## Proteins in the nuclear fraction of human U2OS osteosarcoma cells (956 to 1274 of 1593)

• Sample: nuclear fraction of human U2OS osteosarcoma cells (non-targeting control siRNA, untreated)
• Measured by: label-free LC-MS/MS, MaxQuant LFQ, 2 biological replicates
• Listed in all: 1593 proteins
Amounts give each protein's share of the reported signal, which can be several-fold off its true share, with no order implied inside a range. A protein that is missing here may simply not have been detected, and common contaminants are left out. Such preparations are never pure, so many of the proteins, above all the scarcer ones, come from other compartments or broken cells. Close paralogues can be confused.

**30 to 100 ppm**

| symbol | protein name |
| --- | --- |
| ABCC1 | Multidrug resistance-associated protein 1 |
| ADD3 | Gamma-adducin |
| AGK | Acylglycerol kinase, mitochondrial |
| AKAP8 | A-kinase anchor protein 8 |
| ANAPC1 | Anaphase-promoting complex subunit 1 |
| ANAPC7 | Anaphase-promoting complex subunit 7 |
| ANLN | Anillin |
| ARID2 | AT-rich interactive domain-containing protein 2 |
| ARID4B | AT-rich interactive domain-containing protein 4B |
| ARPC1B | Actin-related protein 2/3 complex subunit 1B |
| ARPC2 | Actin-related protein 2/3 complex subunit 2 |
| ARPC5L | Actin-related protein 2/3 complex subunit 5-like protein |
| ATAD1 | Outer mitochondrial transmembrane helix translocase |
| ATP2A2/ATP2A1/ATP2A3 | Sarcoplasmic/endoplasmic reticulum calcium ATPase 2 |
| ATP6V1A | V-type proton ATPase catalytic subunit A |
| ATP6V1B2/ATP6V1B1 | V-type proton ATPase subunit B, brain isoform |
| ATP6V1G1 | V-type proton ATPase subunit G 1 |
| BACC1 | BPTF-associated chromatin complex component 1 |
| BAX | Apoptosis regulator BAX |
| BCAP31 | B-cell receptor-associated protein 31 |
| BMI1/PCGF2 | Polycomb complex protein BMI-1 |
| BPTF | Nucleosome-remodeling factor subunit BPTF |
| BRD3 | Bromodomain-containing protein 3 |
| BRD8 | Bromodomain-containing protein 8 |
| BUD31 | Protein BUD31 homolog |
| C1QBP | Complement component 1 Q subcomponent-binding protein, mitochondrial |
| C2orf49 | Ashwin |
| CASK | Peripheral plasma membrane protein CASK |
| CAVIN2 | Caveolae-associated protein 2 |
| CBFB | Core-binding factor subunit beta |
| CBX8/CBX6 | Chromobox protein homolog 8 |
| CCNB1 | G2/mitotic-specific cyclin-B1 |
| CCT2 | T-complex protein 1 subunit beta |
| CCT5 | T-complex protein 1 subunit epsilon |
| CDC16 | Cell division cycle protein 16 homolog |
| CDC23 | Cell division cycle protein 23 homolog |
| CDC26 | Anaphase-promoting complex subunit CDC26 |
| CDC27 | Cell division cycle protein 27 homolog |
| CDC40 | Pre-mRNA-processing factor 17 |
| CDCA2 | Cell division cycle-associated protein 2 |
| CDK11B/CDK11A | Cyclin-dependent kinase 11B |
| CDK2AP1/CDK2AP2 | Cyclin-dependent kinase 2-associated protein 1 |
| CEBPB | CCAAT/enhancer-binding protein beta |
| CENPB | Major centromere autoantigen B |
| CENPF | Centromere protein F |
| CGGBP1 | CGG triplet repeat-binding protein 1 |
| CHD1 | Chromodomain-helicase-DNA-binding protein 1 |
| CLINT1 | Clathrin interactor 1 |
| CLTB | Clathrin light chain B |
| CMSS1 | Protein CMSS1 |
| CNOT1 | CCR4-NOT transcription complex subunit 1 |
| COA3 | Cytochrome c oxidase assembly factor 3 homolog, mitochondrial |
| CPNE2 | Copine-2 |
| CPSF4 | Cleavage and polyadenylation specificity factor subunit 4 |
| CROCC2 | Ciliary rootlet coiled-coil protein 2 |
| CSNK2A2 | Casein kinase II subunit alpha' |
| CSTF2T | Cleavage stimulation factor subunit 2 tau variant |
| CTBP1 | C-terminal-binding protein 1 |
| CTCF/CTCFL | Transcriptional repressor CTCF |
| CTDSPL2 | CTD small phosphatase-like protein 2 |
| CTR9 | RNA polymerase-associated protein CTR9 homolog |
| CUL4A | Cullin-4A |
| CUSTOS | Protein CUSTOS |
| CWC22 | Pre-mRNA-splicing factor CWC22 homolog |
| DDX10 | Probable ATP-dependent RNA helicase DDX10 |
| DDX24 | ATP-dependent RNA helicase DDX24 |
| DDX42 | ATP-dependent RNA helicase DDX42 |
| DDX52 | Probable ATP-dependent RNA helicase DDX52 |
| DHX36 | ATP-dependent DNA/RNA helicase DHX36 |
| DHX38 | Pre-mRNA-splicing factor ATP-dependent RNA helicase PRP16 |
| DIDO1 | Death-inducer obliterator 1 |
| DLD | Dihydrolipoyl dehydrogenase, mitochondrial |
| DLGAP5 | Disks large-associated protein 5 |
| DNAJB1 | DnaJ homolog subfamily B member 1 |
| DSG2 | Desmoglein-2 |
| EBP | 3-beta-hydroxysteroid-Delta(8),Delta(7)-isomerase |
| EEF2 | Elongation factor 2 |
| EHMT2 | Histone-lysine N-methyltransferase EHMT2 |
| EIF2AK2 | Interferon-induced, double-stranded RNA-activated protein kinase |
| EIF3J | Eukaryotic translation initiation factor 3 subunit J |
| EIF4G2 | Eukaryotic translation initiation factor 4 gamma 2 |
| EIF5 | Eukaryotic translation initiation factor 5 |
| EPHA2/EPHA6/EPHB1/… | Ephrin type-A receptor 2 |
| ERLIN1 | Erlin-1 |
| ESF1 | ESF1 homolog |
| EXOSC1 | Exosome complex component CSL4 |
| EXOSC8 | Exosome complex component RRP43 |
| EZHIP | EZH inhibitory protein |
| FAF2 | FAS-associated factor 2 |
| FCF1 | rRNA-processing protein FCF1 homolog |
| FN1 | Fibronectin |
| FXR2 | RNA-binding protein FXR2 |
| GALNT2 | Polypeptide N-acetylgalactosaminyltransferase 2 |
| GATAD2A | Transcriptional repressor p66-alpha |
| GIGYF2 | GRB10-interacting GYF protein 2 |
| GLIPR2 | Golgi-associated plant pathogenesis-related protein 1 |
| GLYR1 | Cytokine-like nuclear factor N-PAC |
| GNAI1 | Guanine nucleotide-binding protein G(i) subunit alpha-1 |
| GNB4 | Guanine nucleotide-binding protein subunit beta-4 |
| GNL2 | Nucleolar GTP-binding protein 2 |
| GOLGA2 | Golgin subfamily A member 2 |
| GOLGA7 | Golgin subfamily A member 7 |
| GPATCH8/ZNF804A/ZNF804B | G patch domain-containing protein 8 |
| GTF3C1 | General transcription factor 3C polypeptide 1 |
| GTF3C2 | General transcription factor 3C polypeptide 2 |
| GTF3C3 | General transcription factor 3C polypeptide 3 |
| GTF3C4 | General transcription factor 3C polypeptide 4 |
| GTF3C5 | General transcription factor 3C polypeptide 5 |
| H1-3 | Histone H1.3 |
| HDGFL3 | Hepatoma-derived growth factor-related protein 3 |
| HIP1 | Huntingtin-interacting protein 1 |
| HMGN3 | High mobility group nucleosome-binding domain-containing protein 3 |
| HMGN4 | High mobility group nucleosome-binding domain-containing protein 4 |
| HNRNPLL | Heterogeneous nuclear ribonucleoprotein L-like |
| HS2ST1 | Heparan sulfate 2-O-sulfotransferase 1 |
| HSP90AA1/HSP90AA2P/HSP90AA5P/… | Heat shock protein HSP 90-alpha |
| HSP90B1 | Endoplasmin |
| HSPA2 | Heat shock-related 70 kDa protein 2 |
| IGF2BP2 | Insulin-like growth factor 2 mRNA-binding protein 2 |
| IKBIP | Inhibitor of nuclear factor kappa-B kinase-interacting protein |
| INTS3 | Integrator complex subunit 3 |
| ITGB1 | Integrin beta-1 |
| KDM2A | Lysine-specific demethylase 2A |
| KIDINS220 | Kinase D-interacting substrate of 220 kDa |
| KIF22 | Kinesin-like protein KIF22 |
| KIF23 | Kinesin-like protein KIF23 |
| KIF2A/KIF2B | Kinesin-like protein KIF2A |
| KIF4A/KIF4B | Chromosome-associated kinesin KIF4A |
| KIFC1 | Kinesin-like protein KIFC1 |
| KPNA4 | Importin subunit alpha-3 |
| KRAS | GTPase KRas |
| LARP1/LARP1B | La-related protein 1 |
| LEMD2 | LEM domain-containing protein 2 |
| LEO1 | RNA polymerase-associated protein LEO1 |
| LLPH | Protein LLP homolog |
| LMO7 | LIM domain only protein 7 |
| LRRFIP2/LRRFIP1 | Leucine-rich repeat flightless-interacting protein 2 |
| LRWD1 | Leucine-rich repeat and WD repeat-containing protein 1 |
| LUZP1 | Leucine zipper protein 1 |
| LYAR | Cell growth-regulating nucleolar protein |
| MBD2 | Methyl-CpG-binding domain protein 2 |
| MBOAT7 | Membrane-bound acylglycerophosphatidylinositol O-acyltransferase MBOAT7 |
| MCU | Calcium uniporter protein, mitochondrial |
| MDC1 | Mediator of DNA damage checkpoint protein 1 |
| MDN1 | Midasin |
| MED10 | Mediator of RNA polymerase II transcription subunit 10 |
| MED4 | Mediator of RNA polymerase II transcription subunit 4 |
| MMGT1 | ER membrane protein complex subunit 5 |
| MPG | DNA-3-methyladenine glycosylase |
| MPHOSPH6 | M-phase phosphoprotein 6 |
| MRE11 | Double-strand break repair protein MRE11 |
| MRPL15 | Large ribosomal subunit protein uL15m |
| MRPL38 | Large ribosomal subunit protein mL38 |
| MRPL47 | Large ribosomal subunit protein uL29m |
| MRPS2 | Small ribosomal subunit protein uS2m |
| MRPS22 | Small ribosomal subunit protein mS22 |
| MRPS23 | Small ribosomal subunit protein mS23 |
| MRPS34 | Small ribosomal subunit protein mS34 |
| MRPS9 | Small ribosomal subunit protein uS9m |
| MT-CO1 | Cytochrome c oxidase subunit 1 |
| MT-ND1 | NADH-ubiquinone oxidoreductase chain 1 |
| MTHFD1 | C-1-tetrahydrofolate synthase, cytoplasmic |
| MYO18A | Unconventional myosin-XVIIIa |
| MYO5A | Unconventional myosin-Va |
| NCBP3 | Nuclear cap-binding protein subunit 3 |
| NDUFB1 | NADH dehydrogenase [ubiquinone] 1 beta subcomplex subunit 1 |
| NDUFB11 | NADH dehydrogenase [ubiquinone] 1 beta subcomplex subunit 11, mitochondrial |
| NDUFB3 | NADH dehydrogenase [ubiquinone] 1 beta subcomplex subunit 3 |
| NDUFB7 | NADH dehydrogenase [ubiquinone] 1 beta subcomplex subunit 7 |
| NDUFV3 | NADH dehydrogenase [ubiquinone] flavoprotein 3, mitochondrial |
| NEFL | Neurofilament light polypeptide |
| NEXN | Nexilin |
| NGDN | Neuroguidin |
| NHERF2 | Na(+)/H(+) exchange regulatory cofactor NHE-RF2 |
| NKRF | NF-kappa-B-repressing factor |
| NME3 | Nucleoside diphosphate kinase 3 |
| NNT | NAD(P) transhydrogenase, mitochondrial |
| NOMO2/NOMO3 | BOS complex subunit NOMO2 |
| NOP14 | Nucleolar protein 14 |
| NOP53 | Ribosome biogenesis protein NOP53 |
| NOVA2/NOVA1 | RNA-binding protein Nova-2 |
| NSD2/NSD1 | Histone-lysine N-methyltransferase NSD2 |
| NSUN5/NSUN5P2/NSUN5P1 | 28S rRNA (cytosine-C(5))-methyltransferase |
| NTM/OPCML | Neurotrimin |
| NUDT16L1/NUDT16 | Tudor-interacting repair regulator protein |
| NUFIP2 | FMR1-interacting protein NUFIP2 |
| NUP188 | Nucleoporin NUP188 |
| NUP210 | Nuclear pore membrane glycoprotein 210 |
| NUP37 | Nucleoporin Nup37 |
| NUP50 | Nuclear pore complex protein Nup50 |
| NUP58 | Nucleoporin p58/p45 |
| OGT | UDP-N-acetylglucosamine--peptide N-acetylglucosaminyltransferase 110 kDa subunit |
| PACSIN3 | Protein kinase C and casein kinase substrate in neurons protein 3 |
| PALM | Paralemmin-1 |
| PALS2 | Protein PALS2 |
| PARD3 | Partitioning defective 3 homolog |
| PARN | Poly(A)-specific ribonuclease PARN |
| PAWR | PRKC apoptosis WT1 regulator protein |
| PDLIM4 | PDZ and LIM domain protein 4 |
| PHF14 | PHD finger protein 14 |
| PHF2/PHF8 | Lysine-specific demethylase PHF2 |
| PHIP/BRWD1/BRWD3 | PH-interacting protein |
| PHLDB2 | Pleckstrin homology-like domain family B member 2 |
| PICALM/SNAP91 | Phosphatidylinositol-binding clathrin assembly protein |
| PKM/PKLR | Pyruvate kinase PKM |
| PLEKHG3 | Pleckstrin homology domain-containing family G member 3 |
| POLR1A | DNA-directed RNA polymerase I subunit RPA1 |
| POLR1B | DNA-directed RNA polymerase I subunit RPA2 |
| POLR1D | DNA-directed RNA polymerases I and III subunit RPAC2 |
| POLR1E | DNA-directed RNA polymerase I subunit RPA49 |
| POLR2D | DNA-directed RNA polymerase II subunit RPB4 |
| POLR2G | DNA-directed RNA polymerase II subunit RPB7 |
| POLR2J/POLR2J3/POLR2J2 | DNA-directed RNA polymerase II subunit RPB11-a |
| POLR2L | DNA-directed RNA polymerases I, II, and III subunit RPABC5 |
| POP1 | Ribonucleases P/MRP protein subunit POP1 |
| PPAN | Suppressor of SWI4 1 homolog |
| PPIE | Peptidyl-prolyl cis-trans isomerase E |
| PPIG | Peptidyl-prolyl cis-trans isomerase G |
| PPP1R10 | Serine/threonine-protein phosphatase 1 regulatory subunit 10 |
| PPP1R8 | Nuclear inhibitor of protein phosphatase 1 |
| PRKAR2A/PRKAR2B | cAMP-dependent protein kinase type II-alpha regulatory subunit |
| PRKRA | Interferon-inducible double-stranded RNA-dependent protein kinase activator A |
| PRPF38B | Pre-mRNA-splicing factor 38B |
| PRRC2C | Protein PRRC2C |
| PURB | Transcriptional regulator protein Pur-beta |
| RAB11A/RAB11B | Ras-related protein Rab-11A |
| RAB5C/RAB5B/RAB5A | Ras-related protein Rab-5C |
| RAD23B/RAD23A | UV excision repair protein RAD23 homolog B |
| RAD50 | DNA repair protein RAD50 |
| RAVER1 | Ribonucleoprotein PTB-binding 1 |
| RBBP5 | Retinoblastoma-binding protein 5 |
| RBFOX2 | RNA binding protein fox-1 homolog 2 |
| RBM22 | Pre-mRNA-splicing factor RBM22 |
| RBM27 | RNA-binding protein 27 |
| RBM4B | RNA-binding protein 4B |
| RBM5 | RNA-binding protein 5 |
| RCC2 | Protein RCC2 |
| RCOR3 | REST corepressor 3 |
| RFC2 | Replication factor C subunit 2 |
| RFC3 | Replication factor C subunit 3 |
| RPF1 | Ribosome production factor 1 |
| RPP25L | Ribonuclease P protein subunit p25-like protein |
| RPRD2 | Regulation of nuclear pre-mRNA domain-containing protein 2 |
| RRP7A/RRP7BP | Ribosomal RNA-processing protein 7 homolog A |
| RSRC2 | Arginine/serine-rich coiled-coil protein 2 |
| SAP130 | Histone deacetylase complex subunit SAP130 |
| SCAF1 | Splicing factor, arginine/serine-rich 19 |
| SCAF11 | Protein SCAF11 |
| SCOC | Short coiled-coil protein |
| SEPTIN8 | Septin-8 |
| SET/SETSIP | Protein SET |
| SHMT2 | Serine hydroxymethyltransferase, mitochondrial |
| SIPA1L1 | Signal-induced proliferation-associated 1-like protein 1 |
| SLC16A1 | Monocarboxylate transporter 1 |
| SLC25A24 | Mitochondrial adenyl nucleotide antiporter SLC25A24 |
| SLC25A4 | ADP/ATP translocase 1 |
| SMARCA2 | SWI/SNF-related matrix-associated actin-dependent regulator of chromatin subfamily A member 2 |
| SMPD4 | Sphingomyelin phosphodiesterase 4 |
| SPATS2 | Spermatogenesis-associated serine-rich protein 2 |
| SPATS2L | SPATS2-like protein |
| SPECC1L | Cytospin-A |
| SQSTM1 | Sequestosome-1 |
| SRP68 | Signal recognition particle subunit SRP68 |
| SSB | Lupus La protein |
| STAG1 | Cohesin subunit SA-1 |
| STAG2 | Cohesin subunit SA-2 |
| STEAP3 | Metalloreductase STEAP3 |
| STT3B | Dolichyl-diphosphooligosaccharide--protein glycosyltransferase subunit STT3B |
| SUDS3 | Sin3 histone deacetylase corepressor complex component SDS3 |
| SUGP2 | SURP and G-patch domain-containing protein 2 |
| SUN2 | SUN domain-containing protein 2 |
| SUPT4H1 | Transcription elongation factor SPT4 |
| SUPT6H | Transcription elongation factor SPT6 |
| SURF6 | Surfeit locus protein 6 |
| SUZ12 | Polycomb protein SUZ12 |
| TASOR | Protein TASOR |
| TBL2 | Transducin beta-like protein 2 |
| TCIRG1 | V-type proton ATPase 116 kDa subunit a 3 |
| TERF2 | Telomeric repeat-binding factor 2 |
| TFCP2/TFCP2L1 | Alpha-globin transcription factor CP2 |
| TFIP11 | Tuftelin-interacting protein 11 |
| TFRC | Transferrin receptor protein 1 |
| THOC3 | THO complex subunit 3 |
| THOC5 | THO complex subunit 5 |
| THOC7 | THO complex subunit 7 |
| TIA1 | Cytotoxic granule associated RNA binding protein TIA1 |
| TIMM50 | Mitochondrial import inner membrane translocase subunit TIM50 |
| TJP2 | Tight junction protein 2 |
| TMED9/TMED4 | Transmembrane emp24 domain-containing protein 9 |
| TMEM126A | Transmembrane protein 126A |
| TMEM201 | Transmembrane protein 201 |
| TMEM209 | Transmembrane protein 209 |
| TMEM43 | Transmembrane protein 43 |
| TNKS1BP1 | 182 kDa tankyrase-1-binding protein |
| TOE1 | Target of EGR1 protein 1 |
| TOMM70 | Mitochondrial import receptor subunit TOM70 |
| TPX2 | Targeting protein for Xklp2 |
| TRAM1 | Translocating chain-associated membrane protein 1 |
| TRIP12 | E3 ubiquitin-protein ligase TRIP12 |
| TXNL4A | Thioredoxin-like protein 4A |
| UFD1 | Ubiquitin recognition factor in ER-associated degradation protein 1 |
| UPF1 | Regulator of nonsense transcripts 1 |
| URB1 | Nucleolar pre-ribosomal-associated protein 1 |
| USP7 | Ubiquitin carboxyl-terminal hydrolase 7 |
| UTP3 | Something about silencing protein 10 |
| UTRN | Utrophin |
| VIRMA | Protein virilizer homolog |
| VRK1 | Serine/threonine-protein kinase VRK1 |
| WDR33 | pre-mRNA 3' end processing protein WDR33 |
| WDR5 | WD repeat-containing protein 5 |
| WDR55 | WD repeat-containing protein 55 |
| WDR74 | WD repeat-containing protein 74 |
| XPC | DNA repair protein complementing XP-C cells |
| YTHDF3 | YTH domain-containing family protein 3 |
| YY1/ZFP42/YY2 | Transcriptional repressor protein YY1 |
| ZC3HAV1 | Zinc finger CCCH-type antiviral protein 1 |
| ZMYM4 | Zinc finger MYM-type protein 4 |
| ZNF384/ZNF362 | Zinc finger protein 384 |
| ZNF512 | Zinc finger protein 512 |